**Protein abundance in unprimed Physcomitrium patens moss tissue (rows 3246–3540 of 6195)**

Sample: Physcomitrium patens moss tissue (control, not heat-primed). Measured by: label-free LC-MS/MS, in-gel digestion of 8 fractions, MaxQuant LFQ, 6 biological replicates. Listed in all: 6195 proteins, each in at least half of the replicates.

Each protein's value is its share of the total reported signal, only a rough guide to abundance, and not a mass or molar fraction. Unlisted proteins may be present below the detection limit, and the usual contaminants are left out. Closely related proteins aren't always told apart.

| gene | name | matched species | abundance (ppm) | seen in |
| --- | --- | --- | --- | --- |
| PHYPADRAFT_168260 | Predicted protein | Physcomitrella patens | 9.3 | 6/6 |
| ppabcb10 | ATP-binding cassette transporter, subfamily B, member 10, group ATM protein PpABCB10 | Physcomitrella patens | 9.3 | 6/6 |
| PHYPADRAFT_132416 | PUM-HD domain-containing protein | Physcomitrium patens | 9.3 | 6/6 |
| PHYPADRAFT_182545 | Galactose oxidase-like Early set domain-containing protein | Physcomitrium patens | 9.3 | 6/6 |
| PHYPADRAFT_161636 | Uncharacterized protein | Physcomitrium patens | 9.3 | 6/6 |
| PHYPADRAFT_171851 | Vacuolar protein sorting-associated protein 35 | Physcomitrella patens | 9.3 | 6/6 |
| PHYPADRAFT_183710 | Predicted protein | Physcomitrella patens | 9.3 | 6/6 |
| PHYPADRAFT_172499 | Predicted protein | Physcomitrella patens | 9.3 | 6/6 |
| PHYPADRAFT_125298 | Translocase of chloroplast | Physcomitrella patens | 9.3 | 6/6 |
| PHYPADRAFT_134625 | Predicted protein | Physcomitrella patens | 9.3 | 6/6 |
| PHYPADRAFT_158945 | Predicted protein | Physcomitrella patens | 9.3 | 6/6 |
| PURA2 | Adenylosuccinate synthetase 2, chloroplastic | Physcomitrium patens | 9.2 | 6/6 |
| CHR1527 | SNF2 family DNA-dependent ATPase | Physcomitrella patens | 9.2 | 6/6 |
| PHYPADRAFT_215978 | Glycoprotease 2 | Physcomitrium patens | 9.2 | 6/6 |
| PHYPADRAFT_191239 | Uncharacterized protein | Physcomitrium patens | 9.2 | 6/6 |
| PHYPADRAFT_137298 | Predicted protein | Physcomitrella patens | 9.2 | 6/6 |
| PHYPADRAFT_225885 | Predicted protein | Physcomitrella patens | 9.2 | 6/6 |
| PHYPADRAFT_223972 | Urease | Physcomitrium patens | 9.2 | 6/6 |
| GTB1501 | Transcription elongation factor SPT6 | Physcomitrella patens | 9.2 | 6/6 |
| PHYPADRAFT_221112 | non-specific serine/threonine protein kinase | Physcomitrium patens | 9.2 | 6/6 |
| PHYPADRAFT_168737 | Uncharacterized protein | Physcomitrium patens | 9.2 | 6/6 |
| PHYPADRAFT_15146 | Predicted protein | Physcomitrella patens | 9.2 | 6/6 |
| PHYPADRAFT_84750 | Importin N-terminal domain-containing protein | Physcomitrium patens | 9.2 | 6/6 |
| PHYPADRAFT_214963 | Predicted protein | Physcomitrella patens | 9.2 | 6/6 |
| PHYPADRAFT_46226 | Predicted protein | Physcomitrella patens | 9.2 | 6/6 |
| PHYPADRAFT_190172 | Predicted protein | Physcomitrella patens | 9.1 | 6/6 |
| PHYPADRAFT_118958 | Predicted protein | Physcomitrella patens | 9.1 | 6/6 |
| PHYPADRAFT_134693 | Predicted protein | Physcomitrella patens | 9.1 | 6/6 |
| PHYPADRAFT_104386 | CENP-V/GFA domain-containing protein | Physcomitrium patens | 9.1 | 6/6 |
| PHYPADRAFT_142462 | Predicted protein | Physcomitrella patens | 9.1 | 6/6 |
| PHYPADRAFT_160867 | Predicted protein | Physcomitrella patens | 9.1 | 6/6 |
| PHYPADRAFT_77716 | Predicted protein | Physcomitrella patens | 9.1 | 6/6 |
| PHYPADRAFT_144788 | Predicted protein | Physcomitrella patens | 9.1 | 6/6 |
| PHYPADRAFT_106330 | Predicted protein | Physcomitrella patens | 9.1 | 6/6 |
| PHYPADRAFT_212461 | P-type Ca(2+) transporter | Physcomitrium patens | 9 | 6/6 |
| PRMT1508 | Protein arginine N-methyltransferase | Physcomitrella patens | 9 | 6/6 |
| PHYPADRAFT_163643 | Predicted protein | Physcomitrella patens | 9 | 6/6 |
| PHYPADRAFT_122522 | Predicted protein | Physcomitrella patens | 9 | 6/6 |
| PHYPADRAFT_149537 | Predicted protein | Physcomitrella patens | 9 | 6/6 |
| PHYPADRAFT_162850 | Predicted protein | Physcomitrella patens | 9 | 6/6 |
| PHYPADRAFT_71629 | Predicted protein | Physcomitrella patens | 9 | 6/6 |
| PHYPADRAFT_233221 | Predicted protein | Physcomitrella patens | 9 | 6/6 |
| PHYPADRAFT_148062 | Predicted protein | Physcomitrella patens | 9 | 5/6 |
| PHYPADRAFT_131822 | Predicted protein | Physcomitrella patens | 9 | 6/6 |
| PHYPADRAFT_67109 | Predicted protein | Physcomitrella patens | 9 | 6/6 |
| PHYPADRAFT_163035 | Mannosylglycerate hydrolase MGH1-like glycoside hydrolase domain-containing protein | Physcomitrium patens | 9 | 6/6 |
| PHYPADRAFT_120950 | Predicted protein | Physcomitrella patens | 9 | 6/6 |
| PHYPADRAFT_168341 | Uncharacterized protein | Physcomitrella patens | 9 | 6/6 |
| PHYPADRAFT_121949 | Predicted protein | Physcomitrella patens | 9 | 6/6 |
| PHYPADRAFT_213901 | hydroxymethylglutaryl-CoA lyase | Physcomitrium patens | 9 | 6/6 |
| PHYPADRAFT_147479 | Predicted protein | Physcomitrella patens | 9 | 6/6 |
| PHYPADRAFT_172071 | DNA-directed RNA polymerase subunit | Physcomitrium patens | 9 | 6/6 |
| PHYPADRAFT_110667 | Hyaluronan/mRNA-binding protein domain-containing protein | Physcomitrium patens | 9 | 6/6 |
| PHYPADRAFT_137190 | Predicted protein | Physcomitrella patens | 8.9 | 6/6 |
| PHYPADRAFT_38805 | Predicted protein | Physcomitrella patens | 8.9 | 6/6 |
| PHYPADRAFT_234337 | pyridoxal 5'-phosphate synthase | Physcomitrium patens | 8.9 | 6/6 |
| PHYPADRAFT_223041 | Predicted protein | Physcomitrella patens | 8.9 | 6/6 |
| PHYPADRAFT_207299 | Predicted protein | Physcomitrella patens | 8.9 | 6/6 |
| PHYPADRAFT_125880 | DUF1995 domain-containing protein | Physcomitrium patens | 8.9 | 6/6 |
| PHYPADRAFT_165754 | Translation initiation factor eIF2B subunit alpha | Physcomitrium patens | 8.9 | 6/6 |
| PHYPADRAFT_21255 | Predicted protein | Physcomitrella patens | 8.9 | 6/6 |
| PHYPADRAFT_205054 | Complex 1 LYR protein domain-containing protein | Physcomitrium patens | 8.9 | 6/6 |
| PHYPADRAFT_158561 | Glucose-methanol-choline oxidoreductase C-terminal domain-containing protein | Physcomitrium patens | 8.9 | 6/6 |
| PHYPADRAFT_168461 | Phospholipid-transporting ATPase | Physcomitrium patens | 8.9 | 6/6 |
| PHYPADRAFT_231484 | Predicted protein | Physcomitrella patens | 8.8 | 6/6 |
| PHYPADRAFT_160518 | Predicted protein | Physcomitrella patens | 8.8 | 6/6 |
| PHYPADRAFT_194649 | 60S ribosomal protein L27 | Physcomitrium patens | 8.8 | 6/6 |
| PHYPADRAFT_32989 | Predicted protein | Physcomitrella patens | 8.8 | 6/6 |
| PHYPADRAFT_221293 | Predicted protein | Physcomitrella patens | 8.8 | 6/6 |
| chi | Chitinase | Physcomitrium patens | 8.8 | 6/6 |
| ppabcc9 | ATP-binding cassette transporter, subfamily C, member 9, group MRP protein PpABCC9 | Physcomitrella patens | 8.8 | 6/6 |
| PHYPADRAFT_183466 | Thioredoxin domain-containing protein | Physcomitrium patens | 8.8 | 6/6 |
| PHYPADRAFT_124552 | Predicted protein | Physcomitrella patens | 8.8 | 6/6 |
| PHYPADRAFT_181169 | Maf-like protein | Physcomitrium patens | 8.8 | 6/6 |
| PHYPADRAFT_126254 | 40S ribosomal protein S25 | Physcomitrium patens | 8.8 | 6/6 |
| PHYPADRAFT_167400 | Uncharacterized protein | Physcomitrium patens | 8.8 | 6/6 |
| PHYPADRAFT_224233 | Beta-adaptin-like protein | Physcomitrium patens | 8.8 | 6/6 |
| PHYPADRAFT_172440 | C2 domain-containing protein | Physcomitrium patens | 8.8 | 6/6 |
| PHYPADRAFT_125844 | Predicted protein | Physcomitrella patens | 8.8 | 6/6 |
| PHYPADRAFT_111533 | Predicted protein | Physcomitrella patens | 8.7 | 6/6 |
| PHYPADRAFT_109731 | Golgi to ER traffic protein 4 homolog | Physcomitrium patens | 8.7 | 6/6 |
| PHYPADRAFT_151240 | Predicted protein | Physcomitrella patens | 8.7 | 6/6 |
| PHYPADRAFT_208358 | peptidylprolyl isomerase | Physcomitrium patens | 8.7 | 6/6 |
| RabB14 | Rab2/RabB-family small GTPase | Physcomitrium patens | 8.7 | 6/6 |
| PHYPADRAFT_160481 | Predicted protein | Physcomitrella patens | 8.7 | 6/6 |
| PHYPADRAFT_168035 | Predicted protein | Physcomitrella patens | 8.7 | 6/6 |
| ftsZ3 | FtsZ1-2 plastid division protein | Physcomitrium patens | 8.7 | 6/6 |
| PHYPADRAFT_169535 | Uncharacterized protein | Physcomitrium patens | 8.7 | 6/6 |
| PHYPADRAFT_188218 | AAA+ ATPase domain-containing protein | Physcomitrium patens | 8.7 | 6/6 |
| PHYPADRAFT_196235 | 30S ribosomal protein | Physcomitrium patens | 8.7 | 6/6 |
| PHYPADRAFT_182572 | Sucrose-phosphatase | Physcomitrium patens | 8.7 | 6/6 |
| PHYPADRAFT_99902 | Predicted protein | Physcomitrella patens | 8.6 | 6/6 |
| PHYPADRAFT_148990 | Predicted protein | Physcomitrella patens | 8.6 | 6/6 |
| PHYPADRAFT_139646 | Predicted protein | Physcomitrella patens | 8.6 | 6/6 |
| PHYPADRAFT_88368 | Predicted protein | Physcomitrella patens | 8.6 | 6/6 |
| PHYPADRAFT_82234 | Predicted protein | Physcomitrella patens | 8.6 | 6/6 |
| PHYPADRAFT_181235 | Predicted protein | Physcomitrella patens | 8.6 | 6/6 |
| PHYPADRAFT_107142 | Predicted protein | Physcomitrella patens | 8.6 | 6/6 |
| PHYPADRAFT_63697 | Band 7 domain-containing protein | Physcomitrium patens | 8.6 | 6/6 |
| PHYPADRAFT_224516 | Predicted protein | Physcomitrella patens | 8.6 | 6/6 |
| PHYPADRAFT_151647 | Predicted protein | Physcomitrella patens | 8.6 | 6/6 |
| PHYPADRAFT_112874 | Predicted protein | Physcomitrella patens | 8.5 | 6/6 |
| PHYPADRAFT_93853 | DNA-directed RNA polymerase subunit | Physcomitrella patens | 8.5 | 6/6 |
| PHYPADRAFT_179794 | Triosephosphate isomerase | Physcomitrium patens | 8.5 | 6/6 |
| PHYPADRAFT_106216 | Predicted protein | Physcomitrella patens | 8.5 | 6/6 |
| PHYPADRAFT_178834 | Predicted protein | Physcomitrella patens | 8.5 | 6/6 |
| PHYPADRAFT_135979 | Predicted protein | Physcomitrella patens | 8.5 | 6/6 |
| PHYPADRAFT_18502 | Predicted protein | Physcomitrella patens | 8.5 | 6/6 |
| Rab21A3 | Rab21-family small GTPase | Physcomitrium patens | 8.5 | 6/6 |
| PHYPADRAFT_142744 | Predicted protein | Physcomitrella patens | 8.5 | 6/6 |
| PHYPADRAFT_117456 | Predicted protein | Physcomitrella patens | 8.5 | 6/6 |
| PHYPADRAFT_198241 | Predicted protein | Physcomitrella patens | 8.4 | 6/6 |
| PHYPADRAFT_130338 | Predicted protein | Physcomitrella patens | 8.4 | 6/6 |
| PHYPADRAFT_79704 | Predicted protein | Physcomitrella patens | 8.4 | 6/6 |
| PHYPADRAFT_109137 | Predicted protein | Physcomitrella patens | 8.4 | 6/6 |
| PHYPADRAFT_235252 | Predicted protein | Physcomitrella patens | 8.4 | 6/6 |
| PHYPADRAFT_123115 | Importin subunit alpha | Physcomitrium patens | 8.4 | 6/6 |
| PHYPADRAFT_86218 | non-specific serine/threonine protein kinase | Physcomitrium patens | 8.4 | 6/6 |
| PHYPADRAFT_150204 | Predicted protein | Physcomitrella patens | 8.4 | 6/6 |
| PHYPADRAFT_234805 | Vacuolar protein sorting-associated protein 29 | Physcomitrium patens | 8.4 | 6/6 |
| PHYPADRAFT_150224 | Predicted protein | Physcomitrella patens | 8.4 | 6/6 |
| PHYPADRAFT_6357 | Predicted protein | Physcomitrella patens | 8.4 | 6/6 |
| PHYPADRAFT_92578 | Predicted protein | Physcomitrella patens | 8.4 | 6/6 |
| PHYPADRAFT_130505 | Uridine kinase | Physcomitrella patens | 8.4 | 6/6 |
| PHYPADRAFT_159664 | RmlD-like substrate binding domain-containing protein | Physcomitrium patens | 8.4 | 6/6 |
| PHYPADRAFT_109789 | PRA1 family protein | Physcomitrium patens | 8.4 | 6/6 |
| PHYPADRAFT_131713 | Predicted protein | Physcomitrella patens | 8.3 | 6/6 |
| PHYPADRAFT_162447 | Serine/threonine-protein phosphatase | Physcomitrella patens | 8.3 | 6/6 |
| PHYPADRAFT_180494 | Predicted protein | Physcomitrella patens | 8.3 | 6/6 |
| RabA53 | Rab11/RabA-family small GTPase | Physcomitrium patens | 8.3 | 6/6 |
| PHYPADRAFT_110366 | Metaxin | Physcomitrium patens | 8.3 | 6/6 |
| PHYPADRAFT_204939 | Alliinase C-terminal domain-containing protein | Physcomitrium patens | 8.3 | 6/6 |
| PHYPADRAFT_110974 | Uncharacterized protein | Physcomitrella patens | 8.3 | 6/6 |
| PHYPADRAFT_225330 | protein-serine/threonine phosphatase | Physcomitrium patens | 8.3 | 6/6 |
| PHYPADRAFT_178124 | DNA helicase | Physcomitrella patens | 8.3 | 6/6 |
| PHYPADRAFT_162870 | Uncharacterized protein | Physcomitrium patens | 8.2 | 6/6 |
| PHYPADRAFT_231094 | Predicted protein | Physcomitrella patens | 8.2 | 6/6 |
| PHYPADRAFT_152285 | Predicted protein | Physcomitrella patens | 8.2 | 6/6 |
| PHYPADRAFT_88254 | Predicted protein | Physcomitrella patens | 8.2 | 6/6 |
| PHYPADRAFT_171080 | Predicted protein | Physcomitrella patens | 8.2 | 6/6 |
| PHYPADRAFT_186065 | Galactokinase | Physcomitrium patens | 8.2 | 6/6 |
| PHYPADRAFT_165081 | Uncharacterized protein | Physcomitrella patens | 8.2 | 6/6 |
| PHYPADRAFT_234214 | Predicted protein | Physcomitrella patens | 8.2 | 6/6 |
| PHYPADRAFT_205311 | Cell number regulator 6 | Physcomitrium patens | 8.2 | 6/6 |
| PHYPADRAFT_227721 | Large ribosomal subunit protein uL11m | Physcomitrium patens | 8.2 | 6/6 |
| PHYPADRAFT_65344 | Predicted protein | Physcomitrella patens | 8.2 | 6/6 |
| PHYPADRAFT_164922 | Predicted protein | Physcomitrella patens | 8.2 | 6/6 |
| PHYPADRAFT_173179 | RRM domain-containing protein | Physcomitrium patens | 8.2 | 6/6 |
| PHYPADRAFT_131633 | Methionine aminopeptidase | Physcomitrella patens | 8.2 | 6/6 |
| PHYPADRAFT_54996 | Glucose-1-phosphate adenylyltransferase | Physcomitrium patens | 8.2 | 6/6 |
| PHYPADRAFT_161786 | Predicted protein | Physcomitrella patens | 8.2 | 6/6 |
| PHYPADRAFT_178580 | Exocyst complex component Sec3 PIP2-binding N-terminal domain-containing protein | Physcomitrium patens | 8.1 | 6/6 |
| ftsZ1-1 | FtsZ1-1 plastid division protein | Physcomitrium patens | 8.1 | 6/6 |
| PHYPADRAFT_166191 | Predicted protein | Physcomitrella patens | 8.1 | 6/6 |
| PHYPADRAFT_227616 | Ribosome assembly factor mrt4 | Physcomitrium patens | 8.1 | 6/6 |
| PHYPADRAFT_162995 | Ribosomal protein L19 | Physcomitrium patens | 8.1 | 6/6 |
| PHYPADRAFT_163336 | Predicted protein | Physcomitrella patens | 8.1 | 6/6 |
| PHYPADRAFT_25476 | Uncharacterized protein | Physcomitrella patens | 8.1 | 6/6 |
| PHYPADRAFT_144163 | Predicted protein | Physcomitrella patens | 8.1 | 5/6 |
| PHYPADRAFT_6981 | Predicted protein | Physcomitrella patens | 8.1 | 6/6 |
| PHYPADRAFT_162761 | Predicted protein | Physcomitrella patens | 8.1 | 6/6 |
| PHYPADRAFT_111408 | Predicted protein | Physcomitrella patens | 8.1 | 6/6 |
| PHYPADRAFT_107528 | DNA-directed RNA polymerases I and III subunit RPAC1 | Physcomitrium patens | 8.1 | 6/6 |
| PHYPADRAFT_209158 | Uncharacterized protein | Physcomitrium patens | 8.1 | 6/6 |
| PHYPADRAFT_111512 | Predicted protein | Physcomitrella patens | 8 | 6/6 |
| PHYPADRAFT_176181 | Uncoupling protein | Physcomitrium patens | 8 | 6/6 |
| PHYPADRAFT_152837 | Predicted protein | Physcomitrella patens | 8 | 6/6 |
| PHYPADRAFT_170048 | Predicted protein | Physcomitrella patens | 8 | 6/6 |
| PHYPADRAFT_171078 | Predicted protein | Physcomitrella patens | 8 | 6/6 |
| PHYPADRAFT_41480 | Predicted protein | Physcomitrella patens | 8 | 6/6 |
| PHYPADRAFT_216605 | UDP-arabinopyranose mutase | Physcomitrium patens | 8 | 6/6 |
| PHYPADRAFT_112407 | AAA+ ATPase domain-containing protein | Physcomitrium patens | 8 | 6/6 |
| PHYPADRAFT_212824 | Predicted protein | Physcomitrella patens | 8 | 6/6 |
| PHOTA2 | PHOTA2 phototropin A2 blue light photoreceptor | Physcomitrium patens | 8 | 6/6 |
| PHYPADRAFT_169973 | Mo25-like protein | Physcomitrium patens | 8 | 6/6 |
| PHYPADRAFT_18712 | Predicted protein | Physcomitrella patens | 8 | 6/6 |
| PHYPADRAFT_232661 | Vacuolar protein sorting-associated protein 52 A | Physcomitrium patens | 8 | 6/6 |
| PHYPADRAFT_234920 | Isochorismatase-like domain-containing protein | Physcomitrium patens | 8 | 6/6 |
| PHYPADRAFT_205869 | Uncharacterized protein | Physcomitrella patens | 8 | 6/6 |
| PHYPADRAFT_5105 | Predicted protein | Physcomitrella patens | 8 | 6/6 |
| PHYPADRAFT_158546 | Large ribosomal subunit protein uL15/eL18 domain-containing protein | Physcomitrium patens | 8 | 6/6 |
| PHYPADRAFT_190588 | peptidylprolyl isomerase | Physcomitrium patens | 8 | 6/6 |
| PHYPADRAFT_221150 | 3-methyl-2-oxobutanoate dehydrogenase (2-methylpropanoyl-transferring) | Physcomitrium patens | 7.9 | 6/6 |
| PHYPADRAFT_114983 | Predicted protein | Physcomitrella patens | 7.9 | 6/6 |
| PHYPADRAFT_204038 | Predicted protein | Physcomitrella patens | 7.9 | 6/6 |
| PHYPADRAFT_170331 | Predicted protein | Physcomitrella patens | 7.9 | 6/6 |
| PHYPADRAFT_104695 | Peptidyl-prolyl cis-trans isomerase | Physcomitrium patens | 7.9 | 6/6 |
| PHYPADRAFT_115492 | Glutamyl-tRNA reductase | Physcomitrella patens | 7.9 | 6/6 |
| PHYPADRAFT_174357 | DNA-directed RNA polymerase RBP11-like dimerisation domain-containing protein | Physcomitrium patens | 7.9 | 6/6 |
| PHYPADRAFT_172126 | Predicted protein | Physcomitrella patens | 7.9 | 6/6 |
| PHYPADRAFT_117247 | Predicted protein | Physcomitrella patens | 7.9 | 6/6 |
| PHYPADRAFT_200880 | Uncharacterized protein | Physcomitrium patens | 7.9 | 6/6 |
| PHYPADRAFT_138954 | Predicted protein | Physcomitrella patens | 7.9 | 6/6 |
| PHYPADRAFT_149319 | Predicted protein | Physcomitrella patens | 7.9 | 6/6 |
| PHYPADRAFT_145380 | Predicted protein | Physcomitrella patens | 7.9 | 6/6 |
| PHYPADRAFT_188201 | Predicted protein | Physcomitrella patens | 7.8 | 6/6 |
| PHYPADRAFT_105543 | Acetolactate synthase | Physcomitrella patens | 7.8 | 6/6 |
| PHYPADRAFT_122756 | Predicted protein | Physcomitrella patens | 7.8 | 6/6 |
| PHYPADRAFT_96766 | Predicted protein | Physcomitrella patens | 7.8 | 6/6 |
| PHYPADRAFT_148574 | protein-serine/threonine phosphatase | Physcomitrium patens | 7.8 | 6/6 |
| PHYPADRAFT_153733 | Predicted protein | Physcomitrium patens | 7.8 | 6/6 |
| PHYPADRAFT_169329 | Gfo/Idh/MocA-like oxidoreductase N-terminal domain-containing protein | Physcomitrium patens | 7.8 | 6/6 |
| PHYPADRAFT_130918 | Prefoldin alpha subunit | Physcomitrium patens | 7.8 | 6/6 |
| PHYPADRAFT_156267 | Predicted protein | Physcomitrella patens | 7.8 | 6/6 |
| CPK9 | Calcium-dependent protein kinase | Physcomitrium patens | 7.8 | 6/6 |
| PHYPADRAFT_175123 | Predicted protein | Physcomitrella patens | 7.8 | 6/6 |
| Exp3 | Expansin 3 | Physcomitrium patens | 7.8 | 6/6 |
| PHYPADRAFT_212109 | Predicted protein | Physcomitrella patens | 7.8 | 6/6 |
| PHYPADRAFT_226385 | Predicted protein | Physcomitrella patens | 7.8 | 6/6 |
| PHYPADRAFT_168317 | MalT-like TPR region domain-containing protein | Physcomitrium patens | 7.8 | 6/6 |
| PHYPADRAFT_130189 | Predicted protein | Physcomitrella patens | 7.7 | 6/6 |
| PHYPADRAFT_125705 | Predicted protein | Physcomitrella patens | 7.7 | 6/6 |
| PHYPADRAFT_163204 | Predicted protein | Physcomitrella patens | 7.7 | 6/6 |
| PHYPADRAFT_227543 | Predicted protein | Physcomitrium patens | 7.7 | 6/6 |
| PHYPADRAFT_821 | Predicted protein | Physcomitrella patens | 7.7 | 6/6 |
| PHYPADRAFT_159278 | Predicted protein | Physcomitrella patens | 7.7 | 6/6 |
| PHYPADRAFT_128960 | Predicted protein | Physcomitrella patens | 7.7 | 6/6 |
| PHYPADRAFT_159601 | 1-alkyl-2-acetylglycerophosphocholine esterase | Physcomitrium patens | 7.7 | 6/6 |
| PHYPADRAFT_224180 | Uncharacterized protein | Physcomitrium patens | 7.7 | 6/6 |
| PHYPADRAFT_8123 | Predicted protein | Physcomitrella patens | 7.7 | 5/6 |
| PHYPADRAFT_193252 | 15-cis-phytoene synthase | Physcomitrium patens | 7.7 | 6/6 |
| PHYPADRAFT_113198 | ATP synthase F1 complex delta/epsilon subunit N-terminal domain-containing protein | Physcomitrium patens | 7.6 | 5/6 |
| PHYPADRAFT_207627 | Uncharacterized protein | Physcomitrium patens | 7.6 | 6/6 |
| PHYPADRAFT_145097 | Predicted protein | Physcomitrella patens | 7.6 | 6/6 |
| PHYPADRAFT_65239 | Predicted protein | Physcomitrella patens | 7.6 | 6/6 |
| PHYPADRAFT_118377 | Predicted protein | Physcomitrella patens | 7.6 | 6/6 |
| PHYPADRAFT_210834 | Predicted protein | Physcomitrella patens | 7.6 | 6/6 |
| PHYPADRAFT_45591 | Predicted protein | Physcomitrella patens | 7.6 | 6/6 |
| PHYPADRAFT_128229 | Predicted protein | Physcomitrella patens | 7.6 | 6/6 |
| PHYPADRAFT_175357 | Predicted protein | Physcomitrella patens | 7.6 | 6/6 |
| PHYPADRAFT_141868 | Predicted protein | Physcomitrella patens | 7.6 | 6/6 |
| PHYPADRAFT_137387 | Predicted protein | Physcomitrella patens | 7.6 | 6/6 |
| PHYPADRAFT_148381 | Uncharacterized protein | Physcomitrium patens | 7.6 | 6/6 |
| EFTS | Elongation factor Ts, mitochondrial | Physcomitrella patens | 7.6 | 6/6 |
| PHYPADRAFT_162271 | Predicted protein | Physcomitrella patens | 7.5 | 6/6 |
| PHYPADRAFT_179025 | Predicted protein | Physcomitrella patens | 7.5 | 6/6 |
| PHYPADRAFT_194048 | prolycopene isomerase | Physcomitrium patens | 7.5 | 6/6 |
| ppabcg6 | ATP-binding cassette transporter, subfamily G, member 6, group WBC protein PpABCG6 | Physcomitrium patens | 7.5 | 6/6 |
| PHYPADRAFT_91122 | Predicted protein | Physcomitrella patens | 7.5 | 6/6 |
| PHYPADRAFT_226768 | Ubiquitin-like domain-containing protein | Physcomitrium patens | 7.5 | 6/6 |
| PHYPADRAFT_199183 | Uncharacterized protein | Physcomitrium patens | 7.5 | 6/6 |
| PHYPADRAFT_142306 | Predicted protein | Physcomitrella patens | 7.5 | 6/6 |
| PHYPADRAFT_224057 | Predicted protein | Physcomitrella patens | 7.5 | 6/6 |
| PHYPADRAFT_198696 | Sm-like protein LSM2 | Physcomitrium patens | 7.4 | 6/6 |
| PHYPADRAFT_233066 | eRF1/Pelota-like N-terminal domain-containing protein | Physcomitrium patens | 7.4 | 6/6 |
| PHYPADRAFT_124399 | Predicted protein | Physcomitrella patens | 7.4 | 6/6 |
| PHYPADRAFT_115715 | Predicted protein | Physcomitrella patens | 7.4 | 6/6 |
| PHYPADRAFT_182782 | Uncharacterized protein | Physcomitrella patens | 7.4 | 6/6 |
| PHYPADRAFT_123644 | Predicted protein | Physcomitrella patens | 7.4 | 6/6 |
| PHYPADRAFT_98753 | Predicted protein | Physcomitrella patens | 7.4 | 6/6 |
| PHYPADRAFT_141786 | Predicted protein | Physcomitrella patens | 7.4 | 6/6 |
| PHYPADRAFT_168432 | Predicted protein | Physcomitrella patens | 7.4 | 6/6 |
| PHYPADRAFT_213766 | Predicted protein | Physcomitrella patens | 7.4 | 6/6 |
| PHYPADRAFT_173448 | Uncharacterized protein | Physcomitrium patens | 7.4 | 6/6 |
| PHYPADRAFT_135796 | Predicted protein | Physcomitrella patens | 7.4 | 6/6 |
| PHYPADRAFT_60178 | Alpha-amylase | Physcomitrella patens | 7.3 | 6/6 |
| PHYPADRAFT_131557 | Predicted protein | Physcomitrella patens | 7.3 | 6/6 |
| PHYPADRAFT_158777 | Translation factor GUF1 homolog, chloroplastic | Physcomitrium patens | 7.3 | 6/6 |
| PHYPADRAFT_224574 | Inositol-1-monophosphatase | Physcomitrium patens | 7.3 | 6/6 |
| PHYPADRAFT_172219 | Translation initiation factor IF-3 | Physcomitrium patens | 7.3 | 6/6 |
| PHYPADRAFT_109971 | AAA+ ATPase domain-containing protein | Physcomitrium patens | 7.3 | 6/6 |
| PHYPADRAFT_175342 | Metallo-beta-lactamase domain-containing protein | Physcomitrium patens | 7.3 | 6/6 |
| PHYPADRAFT_144113 | Peptidyl-prolyl cis-trans isomerase | Physcomitrella patens | 7.3 | 6/6 |
| PHYPADRAFT_178418 | 4-hydroxyphenylpyruvate dioxygenase | Physcomitrium patens | 7.3 | 6/6 |
| PHYPADRAFT_234477 | Uncharacterized protein | Physcomitrium patens | 7.3 | 6/6 |
| PHYPADRAFT_110615 | Peroxisomal membrane protein PMP22 | Physcomitrium patens | 7.3 | 6/6 |
| PHYPADRAFT_194753 | Protein VACUOLELESS1 | Physcomitrium patens | 7.3 | 6/6 |
| PHYPADRAFT_152166 | DNA helicase | Physcomitrella patens | 7.2 | 6/6 |
| PHYPADRAFT_151423 | Predicted protein | Physcomitrella patens | 7.2 | 6/6 |
| PHYPADRAFT_64195 | Predicted protein | Physcomitrella patens | 7.2 | 6/6 |
| PHYPADRAFT_101998 | Predicted protein | Physcomitrella patens | 7.2 | 6/6 |
| PHYPADRAFT_174988 | soluble epoxide hydrolase | Physcomitrium patens | 7.2 | 6/6 |
| PHYPADRAFT_98082 | FAD-binding domain-containing protein | Physcomitrium patens | 7.2 | 6/6 |
| PHYPADRAFT_193769 | Predicted protein | Physcomitrella patens | 7.2 | 6/6 |
| PHYPADRAFT_195156 | Predicted protein | Physcomitrella patens | 7.2 | 6/6 |
| PHYPADRAFT_73478 | Predicted protein | Physcomitrella patens | 7.2 | 6/6 |
| PHYPADRAFT_143598 | Methyltransferase | Physcomitrella patens | 7.2 | 6/6 |
| PHYPADRAFT_133871 | Predicted protein | Physcomitrella patens | 7.2 | 6/6 |
| PHYPADRAFT_17229 | Predicted protein | Physcomitrella patens | 7.2 | 6/6 |
| PHYPADRAFT_232290 | H15 domain-containing protein | Physcomitrium patens | 7.2 | 6/6 |
| PHYPADRAFT_235604 | Trehalose-6-phosphate synthase | Physcomitrella patens | 7.2 | 6/6 |
| PHYPADRAFT_160897 | Ubiquitin-like 1-activating enzyme E1A | Physcomitrium patens | 7.2 | 6/6 |
| PHYPADRAFT_18929 | Predicted protein | Physcomitrella patens | 7.1 | 6/6 |
| PHYPADRAFT_190651 | Predicted protein | Physcomitrella patens | 7.1 | 6/6 |
| PHYPADRAFT_216076 | RING-type domain-containing protein | Physcomitrium patens | 7.1 | 6/6 |
| P02788xps |  |  | 7.1 | 6/6 |
| PHYPADRAFT_226836 | Predicted protein | Physcomitrella patens | 7.1 | 6/6 |
| PHYPADRAFT_200076 | Molybdopterin synthase sulfur carrier subunit | Physcomitrium patens | 7.1 | 6/6 |
| PHYPADRAFT_153137 | Predicted protein | Physcomitrella patens | 7.1 | 6/6 |
| PHYPADRAFT_152535 | Predicted protein | Physcomitrella patens | 7.1 | 6/6 |
| PHYPADRAFT_79413 | Predicted protein | Physcomitrella patens | 7.1 | 6/6 |
| PHYPADRAFT_206556 | Acyltransferase | Physcomitrium patens | 7.1 | 6/6 |
| PHYPADRAFT_87978 | Predicted protein | Physcomitrella patens | 7 | 6/6 |
| PHYPADRAFT_73558 | Predicted protein | Physcomitrella patens | 7 | 6/6 |
| PRMT1506 | Protein arginine N-methyltransferase | Physcomitrium patens | 7 | 6/6 |